## UK114 RutC family protein UK114, Drosophila melanogaster [Q9V3W0]

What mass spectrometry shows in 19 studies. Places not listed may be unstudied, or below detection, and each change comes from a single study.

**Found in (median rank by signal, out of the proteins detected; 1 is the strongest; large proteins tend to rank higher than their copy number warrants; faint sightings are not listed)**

* larva | #210 of 5100 (2 studies, 170 to 260)
* prepupa | #280 of 6900 (1 study)
* head | #260 of 4600 (4 studies, 210 to 900)
* whole body | #230 of 3100 (3 studies, 180 to 580)
* embryo | #280 of 1600 (1 study)
* preblastoderm embryo extract | #380 of 2500 (1 study)
* S2 cells (Drosophila melanogaster with Cricket paralysis virus) | #320 of 1400 (1 study)
* S2 cells | #350 of 1400 (1 study)
* flight muscle | #670 of 2200 (1 study)
* midgut | #540 of 1400 (3 studies, 420 to 1600)
* male accessory gland | #730 of 1500 (1 study)
* testis | #1900 of 5700 (1 study)
* female reproductive tract | #1100 of 1700 (1 study)
* S2R+ cells | #2300 of 4200 (1 study)

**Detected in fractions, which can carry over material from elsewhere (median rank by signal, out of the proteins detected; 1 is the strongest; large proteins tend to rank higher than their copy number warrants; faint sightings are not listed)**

* L2-4 cells, cytoplasm | #320 of 3300 (1 study)
* L2-4 cells, chromatin | #390 of 3400 (1 study)
* L2-4 cells, final pellet | #390 of 3300 (1 study)
* L2-4 cells, soluble nuclear extract | #440 of 3800 (1 study)
* L2-4 cells, membranes | #620 of 3900 (1 study)

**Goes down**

* whole Drosophila melanogaster flies; germ-free vs conventionally reared: 1.9-fold (n=3)